**RPN2 Dolichyl-diphosphooligosaccharide--protein glycosyltransferase subunit 2 in Canis lupus**

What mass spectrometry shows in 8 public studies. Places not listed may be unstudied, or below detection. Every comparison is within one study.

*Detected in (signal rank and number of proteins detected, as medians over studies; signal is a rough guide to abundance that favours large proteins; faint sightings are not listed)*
- endothelial colony-forming cells — rank 640 of 7200 (1 study)
- mammary tumor — rank 450 of 2000 (1 study)
- MDCK cells — rank 370 of 690 (2 studies, 350 to 390)
- SI-6 cells (Canis lupus familiaris with Influenza A virus) — rank 900 of 1300 (1 study)

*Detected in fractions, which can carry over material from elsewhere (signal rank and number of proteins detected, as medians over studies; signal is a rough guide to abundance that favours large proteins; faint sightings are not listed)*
- ileum, mucus — rank 340 of 3100 (1 study)
- distal colon, mucus — rank 380 of 3600 (1 study)
- jejunum, mucus — rank 440 of 3500 (1 study)
- proximal colon, mucus — rank 430 of 3200 (1 study)
- duodenum, mucus — rank 450 of 3300 (1 study)
- cecum, mucus — rank 490 of 2700 (1 study)

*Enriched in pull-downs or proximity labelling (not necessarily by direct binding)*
- OSBP-TurboID vs wild-type cells without TurboID [streptavidin pull-downs from canine MDCK cells stably expressing OSBP-TurboID-HA vs streptavidin pull-downs from wild-type canine MDCK cells without TurboID]: 45-fold (n=3)
- claudin 10b pull-down vs GFP alone [anti-GFP pull-downs from MDCK-C7 cells expressing tagged human claudins or GFP]: 2.6-fold (n=4)
- claudin 11 pull-down vs GFP alone [anti-GFP pull-downs from MDCK-C7 cells expressing tagged human claudins or GFP]: 2.3-fold (n=4)
- claudin 12 pull-down vs GFP alone [anti-GFP pull-downs from MDCK-C7 cells expressing tagged human claudins or GFP]: 2.4-fold (n=4)
- claudin 15 pull-down vs GFP alone [anti-GFP pull-downs from MDCK-C7 cells expressing tagged human claudins or GFP]: 2.9-fold (n=4)
- claudin 5 pull-down vs GFP alone [anti-GFP pull-downs from MDCK-C7 cells expressing tagged human claudins or GFP]: 3.8-fold (n=4)